Spermatogenesis-associated protein 20 (SPATA20), Bos taurus

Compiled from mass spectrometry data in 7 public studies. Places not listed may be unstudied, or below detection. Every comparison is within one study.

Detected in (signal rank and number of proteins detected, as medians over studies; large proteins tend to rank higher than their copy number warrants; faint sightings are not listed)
- sperm [no. 710 of 1700 (3 studies, 540 to 880)]
- MDBK cells (Bos taurus with Caprine alphaherpesvirus 1) [no. 1000 of 3100 (1 study)]
- MDBK cells [no. 1100 of 3100 (1 study)]
- kidney [no. 1800 of 5200 (1 study)]
- myoblasts [no. 1800 of 4800 (1 study)]
- granulosa cells [no. 2200 of 4100 (1 study)]

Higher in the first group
- conventional differentiation medium vs undifferentiated myoblasts in myoblast medium — primary bovine myoblast lines derived from skeletal muscle and expanded in culture — 1.4× (n=2)